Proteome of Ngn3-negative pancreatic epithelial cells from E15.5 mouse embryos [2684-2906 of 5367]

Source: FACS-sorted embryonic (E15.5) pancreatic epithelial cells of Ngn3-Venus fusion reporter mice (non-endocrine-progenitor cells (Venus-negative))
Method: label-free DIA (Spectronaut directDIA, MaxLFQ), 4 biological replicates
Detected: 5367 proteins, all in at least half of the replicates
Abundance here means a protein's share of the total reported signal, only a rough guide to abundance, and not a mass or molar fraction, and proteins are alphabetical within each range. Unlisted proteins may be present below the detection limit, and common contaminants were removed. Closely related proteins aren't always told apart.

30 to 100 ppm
{"symbol": "Alkbh6", "protein_name": "Probable RNA/DNA demethylase ALKBH6"}
{"symbol": "Arfip1", "protein_name": "Arfaptin-1"}
{"symbol": "Fhl3", "protein_name": "Four and a half LIM domains protein 3"}
{"symbol": "Mettl27", "protein_name": "Isoform of Q8BGM4, Methyltransf_25 domain-containing protein"}
{"symbol": "Naga", "protein_name": "Alpha-N-acetylgalactosaminidase"}
{"symbol": "Rab3gap2", "protein_name": "Rab3 GTPase-activating protein non-catalytic subunit"}
{"symbol": "Rrp1", "protein_name": "Ribosomal RNA processing protein 1 homolog A"}
{"symbol": "Rrp9", "protein_name": "U3 small nucleolar RNA-interacting protein 2"}
{"symbol": "Snx9", "protein_name": "Sorting nexin-9"}
{"symbol": "Suv39h1", "protein_name": "Histone-lysine N-methyltransferase SUV39H1"}
{"symbol": "Yrdc", "protein_name": "Threonylcarbamoyl-AMP synthase"}

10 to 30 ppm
{"gene": "Aacs", "name": "Acetoacetyl-CoA synthetase"}
{"gene": "Adam17", "name": "Disintegrin and metalloproteinase domain-containing protein 17"}
{"gene": "Agk", "name": "Acylglycerol kinase, mitochondrial"}
{"gene": "Agps", "name": "Alkyldihydroxyacetonephosphate synthase, peroxisomal"}
{"gene": "Ak6", "name": "Adenylate kinase isoenzyme 6"}
{"gene": "Akr1b10", "name": "Aldo-keto reductase family 1, member B10 (aldose reductase)"}
{"gene": "Akr1e2", "name": "1,5-anhydro-D-fructose reductase"}
{"gene": "Aldh16a1", "name": "Isoform of Q571I9, Aldehyde dehydrogenase family 16 member A1"}
{"gene": "Anapc2", "name": "Anaphase-promoting complex subunit 2"}
{"gene": "Anapc5", "name": "Anaphase-promoting complex subunit 5"}
{"gene": "Ap3b2", "name": "AP-3 complex subunit beta-2"}
{"gene": "Appl1", "name": "DCC-interacting protein 13-alpha"}
{"gene": "Arhgef16", "name": "Rho guanine nucleotide exchange factor 16"}
{"gene": "Arhgef7", "name": "Rho guanine nucleotide exchange factor 7"}
{"gene": "Arxes1/Arxes2", "name": "Adipocyte-related X-chromosome expressed sequence 1"}
{"gene": "Asrgl1", "name": "Isoaspartyl peptidase/L-asparaginase"}
{"gene": "Ate1", "name": "Arginyl-tRNA--protein transferase 1"}
{"gene": "Atf7ip", "name": "Activating transcription factor 7-interacting protein 1"}
{"gene": "Atg4b", "name": "Cysteine protease ATG4B"}
{"gene": "Atp6v1c1", "name": "V-type proton ATPase subunit C 1"}
{"gene": "Atxn2", "name": "Ataxin-2"}
{"gene": "Babam1", "name": "BRISC and BRCA1-A complex member 1"}
{"gene": "Bhlha15", "name": "Class A basic helix-loop-helix protein 15"}
{"gene": "Bid", "name": "BH3-interacting domain death agonist"}
{"gene": "Carmil1", "name": "F-actin-uncapping protein LRRC16A"}
{"gene": "Casp7", "name": "Caspase-7"}
{"gene": "Cast", "name": "Calpastatin"}
{"gene": "Cavin1", "name": "Caveolae-associated protein 1"}
{"gene": "Ccdc22", "name": "Coiled-coil domain-containing protein 22"}
{"gene": "Ccdc50", "name": "Coiled-coil domain-containing protein 50"}
{"gene": "Ccnh", "name": "Cyclin-H"}
{"gene": "Cdipt", "name": "CDP-diacylglycerol--inositol 3-phosphatidyltransferase"}
{"gene": "Cnot9", "name": "CCR4-NOT transcription complex subunit 9"}
{"gene": "Cnpy4", "name": "Protein canopy homolog 4"}
{"gene": "Commd10", "name": "COMM domain-containing protein 10"}
{"gene": "Comtd1", "name": "Catechol O-methyltransferase domain-containing protein 1"}
{"gene": "Coq9", "name": "Ubiquinone biosynthesis protein COQ9, mitochondrial"}
{"gene": "Cpd", "name": "Carboxypeptidase D"}
{"gene": "Cpsf4", "name": "Cleavage and polyadenylation specificity factor subunit 4"}
{"gene": "Crip1", "name": "Cysteine-rich protein 1"}
{"gene": "Ctr9", "name": "RNA polymerase-associated protein CTR9 homolog"}
{"gene": "Cul4b", "name": "Cullin-4B"}
{"gene": "Cxxc1", "name": "CXXC-type zinc finger protein 1"}
{"gene": "Dbr1", "name": "Lariat debranching enzyme"}
{"gene": "Dhx29", "name": "ATP-dependent RNA helicase DHX29"}
{"gene": "Dhx30", "name": "ATP-dependent RNA helicase DHX30"}
{"gene": "Diablo", "name": "Diablo IAP-binding mitochondrial protein"}
{"gene": "Dlg3", "name": "Disks large homolog 3"}
{"gene": "Dmd", "name": "Dystrophin"}
{"gene": "Dync2h1", "name": "Cytoplasmic dynein 2 heavy chain 1"}
{"gene": "Dynlt1", "name": "Dynein light chain Tctex-type 1"}
{"gene": "Ebna1bp2", "name": "Probable rRNA-processing protein EBP2"}
{"gene": "Edem3", "name": "ER degradation-enhancing alpha-mannosidase-like protein 3"}
{"gene": "Elac2", "name": "Zinc phosphodiesterase ELAC protein 2"}
{"gene": "Emb", "name": "Embigin"}
{"gene": "Exosc10", "name": "Exosome complex component 10"}
{"gene": "Exosc4", "name": "Exosome complex component RRP41"}
{"gene": "Fahd2a", "name": "Oxaloacetate tautomerase Fahd2a, mitochondrial"}
{"gene": "Fam32a", "name": "Protein FAM32A"}
{"gene": "Fbxo22", "name": "F-box only protein 22"}
{"gene": "Foxk1", "name": "Forkhead box protein K1"}
{"gene": "Galnt1", "name": "Polypeptide N-acetylgalactosaminyltransferase 1"}
{"gene": "Galnt7", "name": "N-acetylgalactosaminyltransferase 7"}
{"gene": "Gatm", "name": "Glycine amidinotransferase, mitochondrial"}
{"gene": "Gba1", "name": "Lysosomal acid glucosylceramidase"}
{"gene": "Gemin7", "name": "Gem-associated protein 7"}
{"gene": "Gfm2", "name": "Ribosome-releasing factor 2, mitochondrial"}
{"gene": "Git1", "name": "ARF GTPase-activating protein GIT1"}
{"gene": "Golm1", "name": "Golgi membrane protein 1"}
{"gene": "Gprin3", "name": "G protein-regulated inducer of neurite outgrowth 3"}
{"gene": "Gstm3", "name": "Glutathione S-transferase Mu 3"}
{"gene": "Hip1r", "name": "Huntingtin-interacting protein 1-related protein"}
{"gene": "Hmg20a", "name": "High mobility group protein 20A"}
{"gene": "Hook1", "name": "Protein Hook homolog 1"}
{"gene": "Hsd17b11", "name": "Estradiol 17-beta-dehydrogenase 11"}
{"gene": "Hsdl1", "name": "Inactive hydroxysteroid dehydrogenase-like protein 1"}
{"gene": "Huwe1", "name": "E3 ubiquitin-protein ligase HUWE1"}
{"gene": "Ifitm3", "name": "Interferon-induced transmembrane protein 3"}
{"gene": "Inip", "name": "SOSS complex subunit C"}
{"gene": "Iqgap2", "name": "Ras GTPase-activating-like protein IQGAP2"}
{"gene": "Isca2", "name": "Iron-sulfur cluster assembly 2 homolog, mitochondrial"}
{"gene": "Iscu", "name": "Iron-sulfur cluster assembly enzyme ISCU"}
{"gene": "Kank2", "name": "KN motif and ankyrin repeat domain-containing protein 2"}
{"gene": "Kin", "name": "DNA/RNA-binding protein KIN17"}
{"gene": "Limd1", "name": "LIM domain-containing protein 1"}
{"gene": "Llgl2", "name": "LLGL scribble cell polarity complex component 2"}
{"gene": "Lrch3", "name": "DISP complex protein LRCH3"}
{"gene": "Lsg1", "name": "Large subunit GTPase 1 homolog"}
{"gene": "Lztfl1", "name": "Leucine zipper transcription factor-like protein 1"}
{"gene": "Man1a1", "name": "Mannosyl-oligosaccharide 1,2-alpha-mannosidase IA"}
{"gene": "Map3k7", "name": "Mitogen-activated protein kinase kinase kinase 7"}
{"gene": "Mcat", "name": "Malonyl-CoA-acyl carrier protein transacylase, mitochondrial"}
{"gene": "Mcee", "name": "Methylmalonyl-CoA epimerase, mitochondrial"}
{"gene": "Mcrip2", "name": "MAPK regulated corepressor interacting protein 2"}
{"gene": "Mex3d", "name": "Isoform of Q3UE17, RING-type domain-containing protein"}
{"gene": "Mindy1", "name": "Ubiquitin carboxyl-terminal hydrolase MINDY-1"}
{"gene": "Mmab", "name": "Corrinoid adenosyltransferase MMAB"}
{"gene": "Mob4", "name": "MOB-like protein phocein"}
{"gene": "Mrpl24", "name": "Large ribosomal subunit protein uL24m"}
{"gene": "Mrpl4", "name": "Large ribosomal subunit protein uL4m"}
{"gene": "Mrps35", "name": "Small ribosomal subunit protein mS35"}
{"gene": "Mrps9", "name": "Small ribosomal subunit protein uS9m"}
{"gene": "Msmo1", "name": "Methylsterol monooxygenase 1"}
{"gene": "Mtx1", "name": "Metaxin-1"}
{"gene": "Nae1", "name": "NEDD8-activating enzyme E1 regulatory subunit"}
{"gene": "Naxd", "name": "ATP-dependent (S)-NAD(P)H-hydrate dehydratase"}
{"gene": "Ncaph2", "name": "Condensin-2 complex subunit H2"}
{"gene": "Necap1", "name": "Adaptin ear-binding coat-associated protein 1"}
{"gene": "Necap2", "name": "Adaptin ear-binding coat-associated protein 2"}
{"gene": "Nedd1", "name": "Protein NEDD1"}
{"gene": "Nek9", "name": "Serine/threonine-protein kinase Nek9"}
{"gene": "Nelfa", "name": "Negative elongation factor A"}
{"gene": "Nme7", "name": "Nucleoside diphosphate kinase homolog 7"}
{"gene": "Nol11", "name": "Nucleolar protein 11"}
{"gene": "Nub1", "name": "NEDD8 ultimate buster 1"}
{"gene": "Nudcd3", "name": "NudC domain-containing protein 3"}
{"gene": "Nudt14", "name": "Uridine diphosphate glucose pyrophosphatase NUDT14"}
{"gene": "Numb", "name": "Protein numb homolog"}
{"gene": "Pacs1", "name": "Phosphofurin acidic cluster sorting protein 1"}
{"gene": "Pcm1", "name": "Pericentriolar material 1 protein"}
{"gene": "Pex5", "name": "Peroxisomal targeting signal 1 receptor"}
{"gene": "Pfdn4", "name": "Isoform of Q3UWL8, Prefoldin subunit 4"}
{"gene": "Pfkm", "name": "ATP-dependent 6-phosphofructokinase, muscle type"}
{"gene": "Pgghg", "name": "Protein-glucosylgalactosylhydroxylysine glucosidase"}
{"gene": "Phc2", "name": "Polyhomeotic-like protein 2"}
{"gene": "Pklr", "name": "Pyruvate kinase PKLR"}
{"gene": "Pkp1", "name": "Plakophilin-1"}
{"gene": "Plch1", "name": "1-phosphatidylinositol 4,5-bisphosphate phosphodiesterase eta-1"}
{"gene": "Plekha7", "name": "Pleckstrin homology domain-containing family A member 7"}
{"gene": "Plgrkt", "name": "Plasminogen receptor (KT)"}
{"gene": "Plod2", "name": "Procollagen-lysine,2-oxoglutarate 5-dioxygenase 2"}
{"gene": "Pofut1", "name": "GDP-fucose protein O-fucosyltransferase 1"}
{"gene": "Poglut2", "name": "Protein O-glucosyltransferase 2"}
{"gene": "Ppp1r10", "name": "Serine/threonine-protein phosphatase 1 regulatory subunit 10"}
{"gene": "Ppp1r18", "name": "Phostensin"}
{"gene": "Ppp4r2", "name": "Serine/threonine-protein phosphatase 4 regulatory subunit 2"}
{"gene": "Prcc", "name": "Papillary Renal Cell carcinoma (Translocation-associated)"}
{"gene": "Prcp", "name": "Lysosomal Pro-X carboxypeptidase"}
{"gene": "Prune1", "name": "Exopolyphosphatase PRUNE1"}
{"gene": "Prxl2b", "name": "Prostamide/prostaglandin F synthase"}
{"gene": "Psmd10", "name": "26S proteasome non-ATPase regulatory subunit 10"}
{"gene": "Ptgr1", "name": "Prostaglandin reductase 1"}
{"gene": "Pts", "name": "6-pyruvoyl tetrahydrobiopterin synthase"}
{"gene": "Pum1", "name": "Pumilio homolog 1"}
{"gene": "Rab25", "name": "Ras-related protein Rab-25"}
{"gene": "Rab5b", "name": "Ras-related protein Rab-5B"}
{"gene": "Ramac", "name": "RNA guanine-N7 methyltransferase activating subunit"}
{"gene": "Rap1b", "name": "Ras-related protein Rap-1b"}
{"gene": "Rbm28", "name": "RNA-binding protein 28"}
{"gene": "Reep6", "name": "Receptor expression-enhancing protein 6"}
{"gene": "Rmnd5a", "name": "E3 ubiquitin-protein ligase RMND5A"}
{"gene": "Rnf126", "name": "E3 ubiquitin-protein ligase RNF126"}
{"gene": "Rnf214", "name": "RING finger protein 214"}
{"gene": "Rpap3", "name": "RNA polymerase II-associated protein 3"}
{"gene": "Rpf2", "name": "Ribosome production factor 2 homolog"}
{"gene": "Rpl7l1", "name": "Large ribosomal subunit protein uL30-like 1"}
{"gene": "Rsl24d1", "name": "Probable ribosome biogenesis protein RLP24"}
{"gene": "Rtf1", "name": "RNA polymerase-associated protein RTF1 homolog"}
{"gene": "Sacm1l", "name": "Phosphatidylinositol-3-phosphatase SAC1"}
{"gene": "Scfd2", "name": "Sec1 family domain-containing protein 2"}
{"gene": "Sco2", "name": "Protein SCO2 homolog, mitochondrial"}
{"gene": "Scpep1", "name": "Retinoid-inducible serine carboxypeptidase"}
{"gene": "Scrib", "name": "Protein scribble homolog"}
{"gene": "Sdhaf4", "name": "Succinate dehydrogenase assembly factor 4, mitochondrial"}
{"gene": "Sec24b", "name": "Sec24-related gene family, member B (S. cerevisiae)"}
{"gene": "Sephs2", "name": "Selenide, water dikinase 2"}
{"gene": "Septin8", "name": "Septin-8"}
{"gene": "Sirpa", "name": "Tyrosine-protein phosphatase non-receptor type substrate 1"}
{"gene": "Slc44a3", "name": "Choline transporter-like protein 3"}
{"gene": "Smarcd3", "name": "SWI/SNF-related matrix-associated actin-dependent regulator of chromatin subfamily D member 3"}
{"gene": "Sp3", "name": "Transcription factor Sp3"}
{"gene": "Ss18", "name": "Protein SSXT"}
{"gene": "Ssna1", "name": "Microtubule nucleation factor SSNA1"}
{"gene": "Stx12", "name": "Syntaxin-12"}
{"gene": "Swap70", "name": "Switch-associated protein 70"}
{"gene": "Taf12", "name": "Transcription initiation factor TFIID subunit 12"}
{"gene": "Tbl3", "name": "Transducin beta-like protein 3"}
{"gene": "Tdp1", "name": "Tyrosyl-DNA phosphodiesterase 1"}
{"gene": "Terf2ip", "name": "Telomeric repeat-binding factor 2-interacting protein 1"}
{"gene": "Tex30", "name": "Testis-expressed protein 30"}
{"gene": "Tfb1m", "name": "Dimethyladenosine transferase 1, mitochondrial"}
{"gene": "Thada", "name": "tRNA (32-2'-O)-methyltransferase regulator THADA"}
{"gene": "Thumpd1", "name": "THUMP domain-containing protein 1"}
{"gene": "Tma16", "name": "Translation machinery-associated protein 16"}
{"gene": "Tmem214", "name": "Transmembrane protein 214"}
{"gene": "Tnpo3", "name": "Transportin-3"}
{"gene": "Tollip", "name": "Toll-interacting protein"}
{"gene": "Tom1", "name": "Target of Myb1 membrane trafficking protein"}
{"gene": "Tom1l2", "name": "TOM1-like protein 2"}
{"gene": "Trmt1", "name": "tRNA (guanine(26)-N(2))-dimethyltransferase"}
{"gene": "Trnt1", "name": "CCA tRNA nucleotidyltransferase 1, mitochondrial"}
{"gene": "Tssc4", "name": "U5 small nuclear ribonucleoprotein TSSC4"}
{"gene": "Twsg1", "name": "Twisted gastrulation protein homolog 1"}
{"gene": "Txlna", "name": "Alpha-taxilin"}
{"gene": "Txndc15", "name": "Thioredoxin domain-containing protein 15"}
{"gene": "Ube2o", "name": "(E3-independent) E2 ubiquitin-conjugating enzyme UBE2O"}
{"gene": "Ube4a", "name": "Isoform of E9Q735, Ubiquitin conjugation factor E4 A"}
{"gene": "Ufsp2", "name": "Ufm1-specific protease 2"}
{"gene": "Uros", "name": "Uroporphyrinogen-III synthase"}
{"gene": "Usp19", "name": "Ubiquitin carboxyl-terminal hydrolase 19"}
{"gene": "Utp3", "name": "Something about silencing protein 10"}
{"gene": "Vmp1", "name": "Vacuole membrane protein 1"}
{"gene": "Vps4a", "name": "Vacuolar protein sorting-associated protein 4A"}
{"gene": "Vwa8", "name": "von Willebrand factor A domain-containing protein 8"}
{"gene": "Wapl", "name": "Wings apart-like protein homolog"}
{"gene": "Xpo4", "name": "Exportin-4"}
{"gene": "Zc3hav1l", "name": "Zinc finger CCCH-type antiviral protein 1-like"}
{"gene": "Zc3hc1", "name": "Zinc finger C3HC-type protein 1"}
{"gene": "Zfpl1", "name": "Zinc finger protein-like 1"}
{"gene": "Zmiz1", "name": "Zinc finger MIZ domain-containing protein 1"}
{"gene": "Znf148", "name": "Zinc finger protein 148"}
{"gene": "Znf503", "name": "Zinc finger protein 503"}